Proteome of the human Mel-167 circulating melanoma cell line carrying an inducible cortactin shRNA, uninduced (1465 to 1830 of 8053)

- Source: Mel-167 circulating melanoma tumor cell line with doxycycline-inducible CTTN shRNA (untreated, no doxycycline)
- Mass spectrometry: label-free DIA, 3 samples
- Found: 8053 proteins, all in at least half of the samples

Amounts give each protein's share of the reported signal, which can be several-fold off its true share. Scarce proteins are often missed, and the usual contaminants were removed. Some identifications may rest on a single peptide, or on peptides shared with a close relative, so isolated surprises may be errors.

Scaffold protein ILK (ILK): 120 ppm; Protein BUD31 homolog (BUD31): 120 ppm; Actin-related protein 2/3 complex subunit 1A (ARPC1A): 120 ppm; Pre-mRNA-processing factor 40 homolog A (PRPF40A): 120 ppm; Mitochondrial dynamics protein MIEF1 (MIEF1): 120 ppm; TBC1 domain family member 15 (TBC1D15): 120 ppm; Large ribosomal subunit protein mL46 (MRPL46): 120 ppm; 28 kDa heat- and acid-stable phosphoprotein (PDAP1): 120 ppm; CYFIP-related Rac1 interactor B (CYRIB): 120 ppm; Ubiquitin-conjugating enzyme E2 Z (UBE2Z): 120 ppm; Mitochondrial import inner membrane translocase subunit TIM16 (PAM16): 120 ppm; Rho-related GTP-binding protein RhoC (RHOC): 120 ppm; Polymerase delta-interacting protein 2 (POLDIP2): 120 ppm; Phosphatidylinositol-3-phosphatase SAC1 (SACM1L): 110 ppm; Caveolae-associated protein 1 (CAVIN1): 110 ppm; Cleavage stimulation factor subunit 3 (CSTF3): 110 ppm; Fanconi anemia group I protein (FANCI): 110 ppm; Clathrin light chain B (CLTB): 110 ppm; Ataxin-2-like protein (ATXN2L): 110 ppm; GPI-anchor transamidase component PIGT (PIGT): 110 ppm; Acetyl-coenzyme A transporter 1 (SLC33A1): 110 ppm; Acyl-coenzyme A thioesterase 2, mitochondrial (ACOT2/ACOT1): 110 ppm; Nucleolar complex protein 2 homolog (NOC2L): 110 ppm.
Palmitoyl-protein thioesterase ABHD10, mitochondrial (ABHD10): 110 ppm; Microtubule-associated protein 1B (MAP1B): 110 ppm; Structural maintenance of chromosomes protein 4 (SMC4): 110 ppm; Stomatin-like protein 2, mitochondrial (STOML2): 110 ppm; Monofunctional C1-tetrahydrofolate synthase, mitochondrial (MTHFD1L): 110 ppm; Cancer-related nucleoside-triphosphatase (NTPCR): 110 ppm; DnaJ homolog subfamily A member 3, mitochondrial (DNAJA3): 110 ppm; Nucleolar MIF4G domain-containing protein 1 (NOM1): 110 ppm; LEM domain-containing protein 2 (LEMD2): 110 ppm; Splicing factor 45 (RBM17): 110 ppm; Alanine aminotransferase 2 (GPT2): 110 ppm; Tumor protein D53 (TPD52L1): 110 ppm; Leucine carboxyl methyltransferase 1 (LCMT1): 110 ppm; RNA-binding protein with serine-rich domain 1 (RNPS1): 110 ppm; COP9 signalosome complex subunit 2 (COPS2): 110 ppm; Phosphatidylinositol transfer protein alpha isoform (PITPNA): 110 ppm; Ubiquitin carboxyl-terminal hydrolase 7 (USP7): 110 ppm; Receptor expression-enhancing protein 5 (REEP5): 110 ppm; U4/U6.U5 tri-snRNP-associated protein 1 (SART1): 110 ppm; Zinc finger Ran-binding domain-containing protein 2 (ZRANB2): 110 ppm; Guanine nucleotide-exchange factor SEC12 (PREB): 110 ppm; Negative elongation factor C/D (NELFCD): 110 ppm; ADP-ribosylation factor-like protein 6-interacting protein 4 (ARL6IP4): 110 ppm.
Reticulocalbin-1 (RCN1): 110 ppm; Eukaryotic translation elongation factor 1 epsilon-1 (EEF1E1): 110 ppm; Thiopurine S-methyltransferase (TPMT): 110 ppm; Alcohol dehydrogenase class-3 (ADH5): 110 ppm; Protein NipSnap homolog 1 (NIPSNAP1): 110 ppm; Methionine aminopeptidase 2 (METAP2): 110 ppm; Homeobox-containing protein 1 (HMBOX1): 110 ppm; U3 small nucleolar RNA-associated protein 14 homolog A (UTP14A): 110 ppm; General transcription factor II-I (GTF2I): 110 ppm; Dedicator of cytokinesis protein 7 (DOCK7): 110 ppm; Glucosamine-6-phosphate deaminase 1 (GNPDA1/GNPDA2): 110 ppm; Thyroid receptor-interacting protein 6 (TRIP6): 110 ppm; Kinesin-like protein KIFC1 (KIFC1): 110 ppm; DNA-directed RNA polymerases I, II, and III subunit RPABC3 (POLR2H): 110 ppm; Exosome complex component RRP45 (EXOSC9): 110 ppm; Guanine nucleotide-binding protein G(I)/G(S)/G(O) subunit gamma-12 (GNG12): 110 ppm; DNA-directed RNA polymerase II subunit RPB3 (POLR2C): 110 ppm; Importin subunit alpha-1 (KPNA2): 110 ppm; Protein canopy homolog 2 (CNPY2): 110 ppm; Epsin-1 (EPN1): 110 ppm; Pumilio homolog 3 (PUM3): 110 ppm; Protein RRP5 homolog (PDCD11): 110 ppm; Ribonuclease P protein subunit p30 (RPP30): 110 ppm.
Large ribosomal subunit protein uL1m (MRPL1): 110 ppm; Atlastin-2 (ATL2): 110 ppm; Actin, aortic smooth muscle (ACTA2/ACTG2/ACTC1): 110 ppm; Translocation protein SEC63 homolog (SEC63): 110 ppm; cAMP-dependent protein kinase type I-alpha regulatory subunit (PRKAR1A): 110 ppm; AP-1 complex subunit sigma-2 (AP1S2/AP1S1): 110 ppm; Quinone oxidoreductase (CRYZ): 110 ppm; Proteasome subunit beta type-2 (PSMB2): 110 ppm; FAS-associated factor 2 (FAF2): 110 ppm; Serine/threonine-protein phosphatase 5 (PPP5C): 110 ppm; Cytosolic phospholipase A2 (PLA2G4A): 110 ppm; Protein polybromo-1 (PBRM1): 110 ppm; DnaJ homolog subfamily C member 7 (DNAJC7): 110 ppm; Ribose-phosphate pyrophosphokinase 1 (PRPS1): 110 ppm; Lysophospholipid acyltransferase 5 (LPCAT3): 110 ppm; Sister chromatid cohesion protein PDS5 homolog A (PDS5A): 110 ppm; AP-3 complex subunit sigma-2 (AP3S2): 110 ppm; Protein jagunal homolog 1 (JAGN1): 110 ppm; Peptidyl-prolyl cis-trans isomerase D (PPID): 110 ppm; Lysophospholipase-like protein 1 (LYPLAL1): 110 ppm; Peptidyl-prolyl cis-trans isomerase-like 3 (PPIL3): 110 ppm; Ubiquitin carboxyl-terminal hydrolase 8 (USP8): 110 ppm; Very-long-chain (3R)-3-hydroxyacyl-CoA dehydratase 3 (HACD3): 110 ppm.
UBX domain-containing protein 6 (UBXN6): 110 ppm; Bifunctional 3'-phosphoadenosine 5'-phosphosulfate synthase 2 (PAPSS2): 110 ppm; C-terminal-binding protein 2 (CTBP2/CTBP1): 110 ppm; Casein kinase I isoform alpha (CSNK1A1): 110 ppm; Alpha-taxilin (TXLNA): 110 ppm; Arf-GAP with coiled-coil, ANK repeat and PH domain-containing protein 2 (ACAP2): 110 ppm; Septin-8 (SEPTIN8): 110 ppm; KH domain-containing, RNA-binding, signal transduction-associated protein 1 (KHDRBS1): 110 ppm; NADH dehydrogenase [ubiquinone] 1 alpha subcomplex assembly factor 4 (NDUFAF4): 110 ppm; V-type proton ATPase subunit G 1 (ATP6V1G1): 110 ppm; Selenoprotein H (SELENOH): 110 ppm; Serine/threonine-protein kinase 25 (STK25/STK26): 110 ppm; Glycogen synthase kinase-3 beta (GSK3B): 110 ppm; Neuroblast differentiation-associated protein AHNAK (AHNAK): 110 ppm; Regulation of nuclear pre-mRNA domain-containing protein 1B (RPRD1B): 110 ppm; Asparaginyl-tRNA synthetase (NARS2): 110 ppm; Calcium homeostasis endoplasmic reticulum protein (CHERP): 110 ppm; Cysteine-rich and transmembrane domain-containing protein 1 (CYSTM1): 110 ppm; Negative elongation factor E (NELFE): 110 ppm; DNA mismatch repair protein Msh2 (MSH2): 110 ppm; Hepatocyte growth factor-regulated tyrosine kinase substrate (HGS): 110 ppm; Protein MON2 homolog (MON2): 110 ppm; ER membrane protein complex subunit 6 (EMC6): 110 ppm.
EF-hand domain-containing protein D2 (EFHD2): 110 ppm; Probable cytosolic iron-sulfur protein assembly protein CIAO1 (CIAO1): 110 ppm; Endoplasmic reticulum aminopeptidase 2 (ERAP2): 110 ppm; Large proline-rich protein BAG6 (BAG6): 110 ppm; Cleavage and polyadenylation specificity factor subunit 7 (CPSF7): 110 ppm; Translation initiation factor IF-2, mitochondrial (MTIF2): 110 ppm; Ubiquitin-associated domain-containing protein 1 (UBAC1): 110 ppm; Serine/threonine-protein phosphatase 2B catalytic subunit gamma isoform (PPP3CC/PPP3CA): 110 ppm; Solute carrier family 2, facilitated glucose transporter member 3 (SLC2A3): 110 ppm; Ubiquitin-like modifier-activating enzyme 6 (UBA6): 110 ppm; Lymphokine-activated killer T-cell-originated protein kinase (PBK): 110 ppm; Lymphocyte function-associated antigen 3 (CD58): 110 ppm; Retinol dehydrogenase 13 (RDH13): 110 ppm; PDZ and LIM domain protein 7 (PDLIM7): 110 ppm; V-type proton ATPase subunit E 1 (ATP6V1E1): 110 ppm; 3-keto-steroid reductase/17-beta-hydroxysteroid dehydrogenase 7 (HSD17B7): 110 ppm; Cytokine-like nuclear factor N-PAC (GLYR1): 110 ppm; Pre-rRNA-processing protein TSR1 homolog (TSR1): 110 ppm; Pseudouridylate synthase 1 homolog (PUS1): 110 ppm; Torsin-1A (TOR1A): 110 ppm; Transcriptional repressor p66-alpha (GATAD2A/GATAD2B): 110 ppm; Thioredoxin domain-containing protein 17 (TXNDC17): 110 ppm; Signal recognition particle subunit SRP54 (SRP54): 110 ppm.
Nucleoporin p54 (NUP54): 110 ppm; RNA polymerase II subunit A C-terminal domain phosphatase SSU72 (SSU72): 110 ppm; Translation initiation factor eIF2B subunit epsilon (EIF2B5): 110 ppm; Protein FAM50A (FAM50A): 110 ppm; Protein PRRC2C (PRRC2C): 110 ppm; CGG triplet repeat-binding protein 1 (CGGBP1): 100 ppm; Ras-related protein Ral-A (RALA): 100 ppm; HLA class I histocompatibility antigen, C alpha chain (HLA-C): 100 ppm, found in 2 of 3; DNA polymerase delta catalytic subunit (POLD1): 100 ppm; NPC intracellular cholesterol transporter 2 (NPC2): 100 ppm; Thioredoxin-like protein 4A (TXNL4A): 100 ppm; Asparagine synthetase [glutamine-hydrolyzing] (ASNS): 100 ppm; Nardilysin (NRDC): 100 ppm; ERI1 exoribonuclease 3 (ERI3): 100 ppm; Mitochondrial adenyl nucleotide antiporter SLC25A24 (SLC25A24): 100 ppm; Eukaryotic translation initiation factor 1A, Y-chromosomal (EIF1AY/EIF1AX): 100 ppm; TAF5-like RNA polymerase II p300/CBP-associated factor-associated factor 65 kDa subunit 5L (TAF5L): 100 ppm; Probable cysteine--tRNA ligase, mitochondrial (CARS2): 100 ppm; Nucleolar GTP-binding protein 2 (GNL2): 100 ppm; GDP-fucose protein O-fucosyltransferase 1 (POFUT1): 100 ppm; Ribosyldihydronicotinamide dehydrogenase [quinone] (NQO2): 100 ppm; Polyribonucleotide nucleotidyltransferase 1, mitochondrial (PNPT1): 100 ppm; Prefoldin subunit 6 (PFDN6): 100 ppm.
Amyloid-beta precursor protein (APP): 100 ppm; Chromobox protein homolog 1 (CBX1): 100 ppm; Coronin-7 (CORO7): 100 ppm; Nuclear pore complex protein Nup88 (NUP88): 100 ppm; ADP-ribosylation factor-like protein 8A (ARL8A/ARL8B): 100 ppm; MYND-type zinc finger-containing chromatin reader ZMYND8 (ZMYND8): 100 ppm; Melanophilin (MLPH): 100 ppm; Enoyl-CoA delta isomerase 2 (ECI2): 100 ppm; Inhibitor of nuclear factor kappa-B kinase-interacting protein (IKBIP): 100 ppm; DNA (cytosine-5)-methyltransferase 1 (DNMT1): 100 ppm; Serine/threonine-protein phosphatase 6 regulatory subunit 1 (PPP6R1): 100 ppm; Trafficking protein particle complex subunit 3 (TRAPPC3): 100 ppm; Testin (TES): 100 ppm; CD63 antigen (CD63): 100 ppm; Acetyl-CoA carboxylase 2 (ACACB/ACACA): 100 ppm; Enhancer of mRNA-decapping protein 4 (EDC4): 100 ppm; Cell division cycle 5-like protein (CDC5L): 100 ppm; E3 UFM1-protein ligase 1 (UFL1): 100 ppm; SURP and G-patch domain-containing protein 2 (SUGP2): 100 ppm; BolA-like protein 2 (BOLA2): 100 ppm; D-beta-hydroxybutyrate dehydrogenase, mitochondrial (BDH1): 100 ppm; Actin-binding protein WASF2 (WASF2): 100 ppm; Aspartate aminotransferase, cytoplasmic (GOT1): 100 ppm.
Laminin subunit beta-1 (LAMB1): 100 ppm; Replication protein A 32 kDa subunit (RPA2): 100 ppm; Centrosomal protein of 170 kDa (CEP170): 100 ppm; Nucleolar and coiled-body phosphoprotein 1 (NOLC1): 100 ppm; Activity-dependent neuroprotector homeobox protein (ADNP): 100 ppm; RNA cytidine acetyltransferase (NAT10): 100 ppm; Armadillo repeat-containing protein 6 (ARMC6): 100 ppm; Splicing factor 3A subunit 2 (SF3A2): 100 ppm; Glia-derived nexin (SERPINE2): 100 ppm; Early endosome antigen 1 (EEA1): 100 ppm; Caspase-3 (CASP3): 100 ppm; Mitochondrial carrier homolog 1 (MTCH1): 100 ppm; Natural resistance-associated macrophage protein 2 (SLC11A2): 100 ppm; Gasdermin-D (GSDMD): 100 ppm; Nuclear factor 1 C-type (NFIC): 100 ppm; 14-3-3 protein gamma (YWHAG): 100 ppm; Putative lipid scramblase CLPTM1 (CLPTM1): 100 ppm; Hydroxysteroid dehydrogenase-like protein 2 (HSDL2): 100 ppm; Importin subunit alpha-4 (KPNA3/KPNA4): 100 ppm; Replication factor C subunit 2 (RFC2): 100 ppm; PALM2-AKAP2 fusion protein (PALM2AKAP2): 100 ppm; Serine/threonine-protein phosphatase CPPED1 (CPPED1): 100 ppm; N-alpha-acetyltransferase 25, NatB auxiliary subunit (NAA25): 100 ppm.
Synaptosomal-associated protein 29 (SNAP29): 100 ppm; Beta-2-microglobulin (B2M): 100 ppm; U3 small nucleolar RNA-associated protein 18 homolog (UTP18): 100 ppm; Protein phosphatase methylesterase 1 (PPME1): 100 ppm; Condensin complex subunit 2 (NCAPH): 100 ppm; FUN14 domain-containing protein 2 (FUNDC2): 100 ppm; Zinc finger CCCH domain-containing protein 4 (ZC3H4): 100 ppm; Deubiquitinase OTUD6B (OTUD6B): 100 ppm; Condensin complex subunit 3 (NCAPG): 100 ppm; Quinone oxidoreductase-like protein 1 (CRYZL1): 100 ppm; Interferon regulatory factor 2-binding protein 2 (IRF2BP2/IRF2BPL): 100 ppm; Transmembrane 9 superfamily member 3 (TM9SF3): 100 ppm; Aflatoxin B1 aldehyde reductase member 2 (AKR7A2): 100 ppm; Small ribosomal subunit protein mS25 (MRPS25): 100 ppm; E3 ubiquitin-protein ligase XIAP (XIAP): 100 ppm; Metaxin-1 (MTX1): 100 ppm; UPF0696 protein C11orf68 (C11orf68): 100 ppm; Transmembrane emp24 domain-containing protein 4 (TMED4): 100 ppm; WD repeat-containing protein 5 (WDR5): 99 ppm; Charged multivesicular body protein 4b (CHMP4B): 99 ppm; Pescadillo homolog (PES1): 99 ppm; Mitotic spindle assembly checkpoint protein MAD2A (MAD2L1): 99 ppm; Ubiquitin carboxyl-terminal hydrolase 9Y (USP9Y/USP9X): 99 ppm.
Elongator complex protein 3 (ELP3): 99 ppm; Protein S100-A10 (S100A10): 99 ppm; E3 SUMO-protein ligase RanBP2 (RANBP2): 99 ppm; Ribosome biogenesis regulatory protein homolog (RRS1): 99 ppm; Centromere protein F (CENPF): 99 ppm; Serine/threonine-protein phosphatase 6 regulatory subunit 3 (PPP6R3): 99 ppm; Diablo IAP-binding mitochondrial protein (DIABLO): 99 ppm; Ubiquitin carboxyl-terminal hydrolase 9X (USP9X): 99 ppm; Protein FRG1 (FRG1): 99 ppm; Cullin-3 (CUL3): 99 ppm; Phosphomannomutase 2 (PMM2): 99 ppm; Negative elongation factor B (NELFB): 99 ppm; Nuclear respiratory factor 1 (NRF1): 99 ppm; Ubiquitin thioesterase OTUB1 (OTUB1): 99 ppm; Long-chain fatty acid transport protein 1 (SLC27A1): 99 ppm; F-box only protein 7 (FBXO7): 99 ppm; Volume-regulated anion channel subunit LRRC8C (LRRC8C): 99 ppm; U6 snRNA-associated Sm-like protein LSm6 (LSM6): 98 ppm; Metaxin-2 (MTX2): 98 ppm; Persulfide dioxygenase ETHE1, mitochondrial (ETHE1): 98 ppm; DnaJ homolog subfamily B member 12 (DNAJB12): 98 ppm; Cilia- and flagella-associated protein 20 (CFAP20): 98 ppm; U6 snRNA-associated Sm-like protein LSm3 (LSM3): 98 ppm.
RNA polymerase II-associated protein 1 (RPAP1): 98 ppm; Protein CIP2A (CIP2A): 98 ppm; Cleavage and polyadenylation specificity factor subunit 6 (CPSF6): 98 ppm; Fibronectin (FN1): 98 ppm; Stathmin-2 (STMN2): 98 ppm; Glutamine amidotransferase-like class 1 domain-containing protein 1 (GATD1): 98 ppm; SAP30-binding protein (SAP30BP): 98 ppm; Eukaryotic translation initiation factor 2D (EIF2D): 98 ppm; Stomatin (STOM): 98 ppm; Epidermal growth factor receptor kinase substrate 8 (EPS8): 98 ppm; Sorting nexin-9 (SNX9): 98 ppm; Frataxin, mitochondrial (FXN): 98 ppm; Eukaryotic translation initiation factor 3 subunit H (EIF3H): 98 ppm; Protein-L-histidine N-pros-methyltransferase (METTL9): 98 ppm; Tubulin beta-3 chain (TUBB3/TUBB6): 97 ppm; AP-2 complex subunit mu (AP2M1): 97 ppm; COP9 signalosome complex subunit 1 (GPS1): 97 ppm; Protein PAT1 homolog 1 (PATL1): 97 ppm; Bcl-2-associated transcription factor 1 (BCLAF1/THRAP3): 97 ppm; SWI/SNF-related matrix-associated actin-dependent regulator of chromatin subfamily A member 4 (SMARCA4): 97 ppm; Polypeptide N-acetylgalactosaminyltransferase 2 (GALNT2): 97 ppm; Lactadherin (MFGE8): 97 ppm; Twinfilin-2 (TWF2): 97 ppm.
Prefoldin subunit 1 (PFDN1): 97 ppm; Large ribosomal subunit protein uL29m (MRPL47): 97 ppm; Developmentally-regulated GTP-binding protein 1 (DRG1): 97 ppm; Eukaryotic translation initiation factor 3 subunit C (EIF3C): 97 ppm; DNA-directed RNA polymerases I, II, and III subunit RPABC1 (POLR2E): 97 ppm; Prolyl 3-hydroxylase OGFOD1 (OGFOD1): 96 ppm; Nuclear RNA export factor 1 (NXF1): 96 ppm; NADH dehydrogenase [ubiquinone] 1 alpha subcomplex assembly factor 2 (NDUFAF2): 96 ppm; Pyruvate dehydrogenase protein X component, mitochondrial (PDHX): 96 ppm; Histidine--tRNA ligase, mitochondrial (HARS2): 96 ppm; Epidermal growth factor receptor substrate 15 (EPS15): 96 ppm; Cysteine-rich protein 2 (CRIP2): 96 ppm; Serine protease HTRA1 (HTRA1): 96 ppm; Mitochondrial import inner membrane translocase subunit Tim21 (TIMM21): 96 ppm; Exosome RNA helicase MTR4 (MTREX): 96 ppm; Serine/threonine-protein kinase 26 (STK26/STK24): 96 ppm; UMP-CMP kinase (CMPK1): 95 ppm; Small ribosomal subunit protein eS19 (RPS19): 95 ppm; Erbin (ERBIN): 95 ppm; Vesicle-fusing ATPase (NSF): 95 ppm; Protein NipSnap homolog 3A (NIPSNAP3A): 95 ppm; ATP-binding cassette sub-family B member 6 (ABCB6): 95 ppm; Pre-mRNA-splicing factor ISY1 homolog (ISY1): 95 ppm.
Integrin beta-3 (ITGB3): 95 ppm; Large ribosomal subunit protein mL43 (MRPL43): 95 ppm; Chromodomain-helicase-DNA-binding protein 1 (CHD1): 95 ppm; Golgi membrane protein 1 (GOLM1): 95 ppm; Calcineurin subunit B type 1 (PPP3R1): 95 ppm; Sentrin-specific protease 3 (SENP3): 95 ppm; Guanine nucleotide-binding protein-like 1 (GNL1): 95 ppm; Metallothionein-2 (MT2A/MT1E/MT1G/…): 95 ppm; Cadherin-1 (CDH1): 95 ppm; Bifunctional methylenetetrahydrofolate dehydrogenase/cyclohydrolase, mitochondrial (MTHFD2): 95 ppm; Exonuclease 3'-5' domain-containing protein 2 (EXD2): 94 ppm; Small nuclear ribonucleoprotein-associated proteins B and B' (SNRPB): 94 ppm; Actin-related protein 2/3 complex subunit 3 (ARPC3): 94 ppm; U1 small nuclear ribonucleoprotein A (SNRPA): 94 ppm; PDZ and LIM domain protein 5 (PDLIM5): 94 ppm; Probable ATP-dependent RNA helicase DDX27 (DDX27): 94 ppm; Clathrin interactor 1 (CLINT1): 94 ppm; GPI-anchor transamidase (PIGK): 94 ppm; SUMO-conjugating enzyme UBC9 (UBE2I): 94 ppm; U3 small nucleolar RNA-associated protein 4 homolog (UTP4): 94 ppm; Rab3 GTPase-activating protein catalytic subunit (RAB3GAP1): 93 ppm; Proteasome subunit beta type-1 (PSMB1): 93 ppm; Inositol-tetrakisphosphate 1-kinase (ITPK1): 93 ppm.
Hepatoma-derived growth factor-related protein 2 (HDGFL2/HDGFL3): 93 ppm; Nuclear pore membrane glycoprotein 210 (NUP210): 93 ppm; Rho guanine nucleotide exchange factor 7 (ARHGEF7/ARHGEF6): 93 ppm; DCN1-like protein 1 (DCUN1D1): 93 ppm; Transcription elongation factor SPT5 (SUPT5H): 93 ppm; Citramalyl-CoA lyase, mitochondrial (CLYBL): 93 ppm; CTP synthase 2 (CTPS2): 93 ppm; Cyclin-dependent kinase 9 (CDK9): 93 ppm; Dynactin subunit 1 (DCTN1): 93 ppm; Angio-associated migratory cell protein (AAMP): 93 ppm; Mannose-1-phosphate guanylyltransferase catalytic subunit beta (GMPPB): 93 ppm; Small ribosomal subunit protein mS39 (PTCD3): 93 ppm; NPC intracellular cholesterol transporter 1 (NPC1): 92 ppm; UDP-N-acetylglucosamine--peptide N-acetylglucosaminyltransferase 110 kDa subunit (OGT): 92 ppm; Pre-mRNA-splicing factor ATP-dependent RNA helicase DHX16 (DHX16): 92 ppm; Dynactin subunit 3 (DCTN3): 92 ppm; UDP-N-acetylhexosamine pyrophosphorylase (UAP1/UAP1L1): 92 ppm; Flotillin-2 (FLOT2): 92 ppm; Neurochondrin (NCDN): 92 ppm; Exportin-5 (XPO5): 92 ppm; RNA-binding protein 10 (RBM10): 92 ppm; Tubulin-specific chaperone D (TBCD): 92 ppm; Gamma-adducin (ADD3): 92 ppm.
Dipeptidyl peptidase 3 (DPP3): 92 ppm; Dyslexia-associated protein KIAA0319-like protein (KIAA0319L): 92 ppm; N-alpha-acetyltransferase 50 (NAA50): 92 ppm; Ubiquitin-protein ligase E3A (UBE3A): 92 ppm; Nestin (NES): 91 ppm; Protein flightless-1 homolog (FLII): 91 ppm; Mannosyl-oligosaccharide 1,2-alpha-mannosidase IB (MAN1A2): 91 ppm; Selenocysteine insertion sequence-binding protein 2-like (SECISBP2L): 91 ppm; Arf-GAP with Rho-GAP domain, ANK repeat and PH domain-containing protein 1 (ARAP1): 91 ppm; Ubiquitin-conjugating enzyme E2 D1 (UBE2D1): 91 ppm; Ribosomal protein S6 kinase alpha-3 (RPS6KA3): 91 ppm; MYG1 exonuclease (MYG1): 91 ppm; Prostaglandin E synthase 2 (PTGES2): 91 ppm; Sec1 family domain-containing protein 1 (SCFD1): 91 ppm; Replication factor C subunit 1 (RFC1): 91 ppm; ATP synthase peripheral stalk subunit b, mitochondrial (ATP5PB): 91 ppm; Nuclear receptor corepressor 2 (NCOR2): 91 ppm; WD repeat-containing protein 55 (WDR55): 91 ppm; Thioredoxin-related transmembrane protein 4 (TMX4): 91 ppm; NADH dehydrogenase [ubiquinone] 1 alpha subcomplex assembly factor 3 (NDUFAF3): 91 ppm; Histone-arginine methyltransferase CARM1 (CARM1): 91 ppm.